LENG9 – Leukocyte receptor cluster member 9, Homo sapiens

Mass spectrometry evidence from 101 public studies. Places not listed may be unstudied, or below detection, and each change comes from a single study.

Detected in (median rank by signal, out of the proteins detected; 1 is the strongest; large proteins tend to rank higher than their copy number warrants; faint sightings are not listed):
  jejunal enteroids | #1600 of 6700 (1 study)
  pancreas | #1600 of 5400 (2 studies, 370 to 2900)
  NIH:OVCAR-3 cells | #2000 of 4900 (1 study)
  OPM-2 cells | #2700 of 8100 (1 study)
  osteoblasts | #2500 of 7100 (1 study)
  DKFZ-BT40 cells | #2300 of 5600 (1 study)
  colon goblet cells | #2600 of 6800 (1 study)
  DKFZ-BT66 cells | #2400 of 5700 (1 study)
  HMy2.C1R cells | #2900 of 7700 (1 study)
  prostate cancer organoids | #2800 of 7100 (1 study)
  colon organoids | #2900 of 7500 (1 study)
  LNCaP AI cells | #2800 of 6700 (1 study)
  NCI-H1568 cells | #3100 of 7200 (1 study)
  epithelial cells | #2000 of 2900 (1 study)
  exocrine pancreas | #3100 of 6700 (1 study)
  hepatocytes | #2400 of 4100 (1 study)
  AML cells | #3100 of 6600 (1 study)
  transplanted colon organoids | #2600 of 4700 (1 study)
  jejunal mucosa | #3100 of 6400 (1 study)
  LNCaP cells | #3200 of 6300 (5 studies, 1800 to 4000)
  MD55A3 cells | #3500 of 7700 (1 study)
  HEL cells | #3000 of 5500 (1 study)
  JJN-3 cells | #3700 of 8400 (1 study)
  SCC13 cells | #2700 of 4400 (1 study)
  NCI-H929 cells | #3800 of 8500 (1 study)
  SUM159PT cells | #3400 of 6400 (1 study)
  colorectal adenoma | #3400 of 6300 (2 studies, 3200 to 3600)
  MV4-11 cells | #3700 of 7400 (3 studies, 3700 to 5400)
  LS180 cells | #4600 of 11000 (1 study)
  LP-1 cells | #4000 of 8100 (1 study)
  MFM223 and MDA-MB-231 cells | #3800 of 6900 (1 study)
  induced pluripotent stem cells | #4100 of 8000 (1 study)
  SW480 cells | #4200 of 8000 (2 studies, 3900 to 4500)
  KM12 cells | #3900 of 6700 (1 study)
  KM12C cells | #4000 of 6800 (1 study)
  HT-29 cells | #4700 of 9400 (2 studies, 4200 to 5300)
  22Rv1 cells | #4100 of 7000 (2 studies, 3600 to 4600)
  blastocyst | #3700 of 5800 (1 study)
  breast tumor | #4000 of 6700 (1 study)
  cultured cancer cells | #4500 of 8300 (1 study)
  exocrine pancreas parenchyma | #3800 of 5900 (1 study)
  HEK293 cells | #4600 of 8200 (5 studies, 2600 to 5000)
  NCI-H2030 cells | #4000 of 6200 (1 study)
  MCF-7 cells | #4400 of 7700 (8 studies, middle half 4100 to 4500)
  prostate cancer cells | #5000 of 9600 (1 study)
  U-87 MG cells | #4500 of 7900 (2 studies, 3800 to 5200)
  KM12SM cells | #4300 of 6700 (1 study)
  HaCaT cells (Homo sapiens with Human alphaherpesvirus 1) | #4200 of 6600 (1 study)
  A549 cells | #4700 of 8000 (6 studies, 980 to 6500)
  giant cell tumor of bone cells | #4400 of 7000 (1 study)
  A549 cells (Homo sapiens with Influenza A virus) | #5000 of 8800 (2 studies, 4400 to 5500)
  RKO cells | #4600 of 7300 (2 studies, 4400 to 4800)
  HaCaT cells | #5100 of 9000 (2 studies, 4400 to 5800)
  HAP1 cells | #4800 of 7900 (2 studies, 4400 to 5300)
  PSN1 cells | #5100 of 8900 (1 study)
  MCF10A cells | #4600 of 7200 (3 studies, 4300 to 4900)
  kidney tubular epithelial cells | #5400 of 9200 (1 study)
  KYSE-270 cells | #5200 of 8300 (1 study)
  colorectal tumor | #5700 of 10000 (1 study)
  MIA PaCa-2 cells | #5100 of 7700 (2 studies, 4300 to 5900)
  HCT116 cells | #5700 of 9700 (2 studies, 4800 to 6600)
  pancreatic islets | #4800 of 6900 (1 study)
  1321N1 cells | #6100 of 11000 (1 study)
  LS1034 cells | #5200 of 7900 (1 study)
  DLD-1 cells | #5800 of 9300 (2 studies, 5100 to 6400)
  SH-SY5Y cells | #5600 of 8900 (2 studies, 5300 to 6000)
  lung | #5700 of 8800 (1 study)
  SNU-C5 cells | #5400 of 8000 (1 study)
  HEK293T cells | #5600 of 8500 (5 studies, 3000 to 6000)
  SEM cells | #5700 of 8100 (1 study)
  lymphoma cell lines | #6100 of 9100 (1 study)
  SNU-C5 cells (Homo sapiens with Escherichia coli) | #6100 of 9100 (1 study)
  SK-MEL-28 cells | #6900 of 11000 (1 study)
  MDA-MB-468 cells | #7400 of 11000 (1 study)

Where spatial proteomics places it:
  nucleus | NCI-H1568 cells
  ribosome | SGBS adipocytes

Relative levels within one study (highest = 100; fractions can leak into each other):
  NALM-6 cells 100, Kasumi-10 cells 99, RCH-ACV cells 96, ALL-PO cells 87, down to COG-LL-317 cells 5

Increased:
  22Rv1 prostate cancer cells vs benign RWPE-1 cells, both in MEM [human 22Rv1 prostate cancer cells vs human RWPE-1 benign prostate epithelial cells]: 1.5-fold (n=3)
  osteogenic induction for 14 days vs growth medium (day 0), mock control cells [human ASC/TERT1 adipose-derived mesenchymal stem cells carrying an empty vector]: 2.2-fold (n=3)
  osteogenic induction for 14 days vs growth medium (day 0), control shRNA cells [human ASC/TERT1 adipose-derived mesenchymal stem cells carrying a control shRNA vector]: 2.2-fold (n=3)
  passage 0 vs day 17 of differentiation [human induced pluripotent stem cells differentiated into keratinocytes in culture]: 1.6-fold (n=5)
  day 10 of neuronal differentiation vs undifferentiated iPSCs [human KOLF2.1J iPSCs differentiated into neurons in culture]: 1.7-fold (n=5)
  day 14 of neuronal differentiation vs undifferentiated iPSCs [human KOLF2.1J iPSCs differentiated into neurons in culture]: 1.8-fold (n=5)
  LNCaP prostate cancer cells vs benign RWPE-1 cells, both in MEM [human LNCaP prostate cancer cells vs human RWPE-1 benign prostate epithelial cells]: 3.4-fold (n=3)

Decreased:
  tubercidin vs DMSO, SARS-CoV infected [human A549-ACE2 cells]: quantified only in SARS-CoV DMSO (n=4)
  neoplastic parenchyma vs histologically healthy acinar parenchyma [microdissected parenchymal regions of pancreas from pancreatic ductal adenocarcinoma patients]: 2.6-fold (n=9)
  invasive carcinoma vs FOXJ1-negative epithelium [laser-microdissected epithelial cells from human fallopian tube lesions and high-grade serous carcinoma]: 2.2-fold (n=6)
  MLN4924 (2 µM, 24 h) vs DMSO [human HEK293T cells]: 1.7-fold (n=3)
  chronic heat stress 39 °C for 1 day vs 37 °C, wild type [human HEK293T cells]: 2-fold (n=3)
  chronic heat stress 39 °C for 4 days vs 37 °C, wild type [human HEK293T cells]: 1.6-fold (n=3)
  chronic heat stress 39 °C for 1 day vs 37 °C, Hsp90α knockout [human HEK293T cells]: 2.1-fold (n=3)
  chronic heat stress 39 °C for 4 days vs 37 °C, Hsp90α knockout [human HEK293T cells]: 2.5-fold (n=3); this study has 2 more such comparisons
  imatinib-resistant ImR vs parental K562, both drug-free [human K562 chronic myeloid leukemia cells and their imatinib-resistant derivative ImR]: 1.9-fold (n=4)
  long-term estrogen-deprived (LTED) vs parental, both serum-starved and unstimulated [human MCF7 breast cancer cells]: 1.9-fold (n=3)
  long-term estrogen-deprived (LTED) cells in their own estrogen-free medium vs parental cells in normal medium [human MCF7 breast cancer cells]: 1.9-fold (n=3)
  long-term estrogen deprivation vs parental regular medium [human MCF7 breast cancer cells]: 1.6-fold (n=3)
  day 18 vs day 0 of neuronal induction, 3D culture [human ReNcell neural stem cells differentiated into neurons]: 1.4-fold (n=2)
  rosiglitazone vs DMSO (8 days) [in vitro differentiated human SGBS adipocytes]: 1.6-fold (n=3)
  differentiation for 10 days vs undifferentiated, wild type [human SH-SY5Y neuroblastoma cells]: 1.5-fold (n=3)
  10-fold excess cysteine vs complete medium (24 h) [human SKBR3 cells]: 1.5-fold (n=3)
  acidic pH 6.4 vs pH 7.4, both in hypoxia [human SW1222 colorectal cancer cells]: 1.8-fold (n=3)
  SW620 vs SW480 cells [human SW620 colorectal adenocarcinoma cells vs human SW480 colorectal adenocarcinoma cells]: 1.4-fold (n=3)
  40 nM bis-HTE-dd-cGAMP for 18 h vs untreated [human THP-1 monocytic cells]: 1.7-fold (n=4)
  temozolomide for 21 days vs untreated [human U251 glioblastoma cells under continuous temozolomide treatment]: 1.9-fold (n=5)

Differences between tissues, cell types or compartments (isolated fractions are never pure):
  FOXJ1-positive vs FOXJ1-negative epithelium [laser-microdissected epithelial cells from human fallopian tube lesions and high-grade serous carcinoma]: 1.5-fold lower (n=25)
  KURAMOCHI vs NIHOVCAR3 cells [Homo sapiens]: quantified only in NIHOVCAR3 (n=6)
  islets vs exocrine tissue, non-pregnant [Homo sapiens]: 2-fold lower (n=6)

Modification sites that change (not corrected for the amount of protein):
  S416 phosphorylation (Q96B70): 10% serum (10 min) vs untreated [human DLD-1 cells]: 20-fold higher (n=4)